FUN12 Eukaryotic translation initiation factor 5B in Saccharomyces cerevisiae [P39730]

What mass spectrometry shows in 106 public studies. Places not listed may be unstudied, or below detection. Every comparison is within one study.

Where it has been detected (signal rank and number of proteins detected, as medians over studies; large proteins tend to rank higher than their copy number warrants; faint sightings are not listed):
  cultured cells | #370 of 2900 (89 studies, middle half 260 to 480)
  meiotic cells | #480 of 2600 (1 study)
  colonies | #760 of 2500 (1 study)

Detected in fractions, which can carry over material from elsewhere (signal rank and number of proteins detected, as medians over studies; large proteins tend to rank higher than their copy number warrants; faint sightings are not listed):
  cultured cells, crude membranes | #26 of 3500 (1 study)
  cultured cells, 78,000 g pellet | #180 of 2800 (1 study)
  cultured cells, insoluble fraction | #210 of 3000 (2 studies, 190 to 230)
  cultured cells, chromatin | #250 of 4300 (2 studies, 150 to 350)
  cultured cells, carbonate-washed membranes | #210 of 2900 (1 study)
  cultured cells, ER membranes, Rtn1 immunoisolation | #210 of 2300 (1 study)
  cultured cells, monosome fraction F1 | #150 of 1000 (1 study)
  cultured cells, ribosomes | #210 of 1900 (1 study)
  cultured cells, polysome fraction F4 | #140 of 810 (1 study)
  cultured cells, ER membranes, Elo3 immunoisolation | #230 of 2100 (1 study)
  cultured cells, polysome fraction F2 (disomes) | #160 of 920 (1 study)
  cultured cells, polysome fraction F3 | #150 of 840 (1 study)
  cultured cells, size-exclusion fraction 6 (high molecular weight) | #140 of 580 (1 study)
  cultured cells, 24,000 g pellet | #340 of 3400 (1 study)
  cultured cells, heavy polysome fraction F5 | #160 of 680 (1 study)
  cultured cells, size-exclusion fraction 5 (high molecular weight) | #160 of 610 (1 study)
  cultured cells, soluble fraction | #330 of 2200 (4 studies, 260 to 460)
  cultured cells, cytosol | #450 of 2600 (1 study)
  cultured cells, nucleus | #640 of 3400 (2 studies, 460 to 810)
  cultured cells, 12,000 g pellet | #700 of 3600 (1 study)
  cultured cells, 1,000 g pellet | #870 of 3900 (1 study)
  cultured cells, mitochondria | #790 of 3000 (1 study)
  cultured cells, 3,000 g pellet | #1100 of 3900 (1 study)
  cultured cells, 6,000 g pellet | #1200 of 4000 (1 study)

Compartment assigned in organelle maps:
  cytosol | yeast cells

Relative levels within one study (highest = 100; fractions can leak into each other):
  fractions of cultured cells: crude membranes 100, ER membranes, Rtn1 immunoisolation 63, whole 51, carbonate-washed membranes 35
  fractions of cultured cells: 78,000 g pellet 100, 24,000 g pellet 35, cytosol 28, 1,000 g pellet 16, down to 6,000 g pellet 10

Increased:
  0.45 mM H2O2 (15 min) vs untreated, monosome fraction — sucrose gradient fractions of formaldehyde-crosslinked cytoplasmic extracts from Saccharomyces cerevisiae BY4741 cells — 4.5x (n=4)
  10 mM 3-AT (15 min) vs untreated, monosome fraction — sucrose gradient fractions of formaldehyde-crosslinked cytoplasmic extracts from Saccharomyces cerevisiae BY4741 cells — 4.2x (n=4)

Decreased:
  ethanol vs glucose as carbon source, wild type — Saccharomyces cerevisiae cells — 1.7x (n=4)

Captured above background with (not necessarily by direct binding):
  eGFP-Atg8 pull-down (Ede1 AIM mutant) vs untagged control — anti-GFP pull-downs from rapamycin-treated Saccharomyces cerevisiae cells — 2.1x (n=4)
  Dhh1-TAP pull-down vs total extract — TAP-tag purifications from Saccharomyces cerevisiae cells vs total protein extract of Saccharomyces cerevisiae cells — 2x (n=3)
  Myc-tagged wild-type Stm1 pull-down vs control pull-down — anti-Myc pull-downs from Saccharomyces cerevisiae cells — quantified only in Stm1 WT (n=3)
  Myc-tagged N-terminal deletion Stm1 pull-down vs control pull-down — anti-Myc pull-downs from Saccharomyces cerevisiae cells — quantified only in Stm1 deltaN (n=3)
  Stm1 pull-down vs GFP control pull-down — anti-c-Myc pull-downs from Saccharomyces cerevisiae cells treated with cycloheximide — 7.8x (n=3)
  Stm1 deltaIDR pull-down vs GFP control pull-down — anti-c-Myc pull-downs from Saccharomyces cerevisiae cells treated with cycloheximide — 3.6x (n=3)

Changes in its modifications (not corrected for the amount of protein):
  S148 phosphorylation (P39730): nitrogen starvation vs exponential growth, wild type — Saccharomyces cerevisiae wild-type cells grown in synthetic dextrose complete medium — 2.8x higher (n=6)
  S257 phosphorylation (P39730): rapamycin for 1 h vs untreated, in npr1 deletion cells — Saccharomyces cerevisiae cells grown in synthetic dextrose complete medium — 2.2x lower (n=3)
  S257 phosphorylation (P39730): nitrogen starvation vs exponential growth, wild type — Saccharomyces cerevisiae wild-type cells grown in synthetic dextrose complete medium — 2.2x lower (n=6)
  S305 phosphorylation (P39730): nitrogen starvation vs exponential growth, wild type — Saccharomyces cerevisiae wild-type cells grown in synthetic dextrose complete medium — 1.6x higher (n=6)
  S397 phosphorylation (P39730): 8 days of starvation vs exponential growth, both untreated — Saccharomyces cerevisiae cells grown in SD medium — 2.1x lower (n=3)
  T289 phosphorylation (P39730): rapamycin for 1 h vs untreated, in npr1 deletion cells — Saccharomyces cerevisiae cells grown in synthetic dextrose complete medium — 2.5x lower (n=3)
  T289 phosphorylation (P39730): nitrogen starvation vs exponential growth, wild type — Saccharomyces cerevisiae wild-type cells grown in synthetic dextrose complete medium — 1.8x lower (n=6)
  T382 phosphorylation (P39730): 8 days of starvation vs exponential growth, both untreated — Saccharomyces cerevisiae cells grown in SD medium — 2.3x higher (n=3)
  T382 phosphorylation (P39730): starvation vs exponential growth — Saccharomyces cerevisiae BY4741 cells — 10x higher (n=2)
  T386 phosphorylation (P39730): rapamycin for 1 h vs untreated, in npr1 deletion cells — Saccharomyces cerevisiae cells grown in synthetic dextrose complete medium — 2.2x higher (n=3)
  T386 phosphorylation (P39730): 8 days of starvation vs exponential growth, both untreated — Saccharomyces cerevisiae cells grown in SD medium — 25x higher (n=3)
  T386 phosphorylation (P39730): heat shock vs exponential growth, both untreated — Saccharomyces cerevisiae cells grown in SD medium — 9x higher (n=3)
  T386 and/or T390 phosphorylation (P39730): starvation vs exponential growth — Saccharomyces cerevisiae BY4741 cells — 15x higher (n=2)
  T390 phosphorylation (P39730): 8 days of starvation vs exponential growth, both untreated — Saccharomyces cerevisiae cells grown in SD medium — 11x higher (n=3)
  T416 phosphorylation (P39730): 8 days of starvation vs exponential growth, both untreated — Saccharomyces cerevisiae cells grown in SD medium — quantified only in day 8 untreated (n=3)
  T902 phosphorylation (P39730): nitrogen starvation vs exponential growth, wild type — Saccharomyces cerevisiae wild-type cells grown in synthetic dextrose complete medium — 2.2x higher (n=6)
  T905 and/or T906 phosphorylation (P39730): nitrogen starvation vs exponential growth, wild type — Saccharomyces cerevisiae wild-type cells grown in synthetic dextrose complete medium — 1.9x higher (n=6)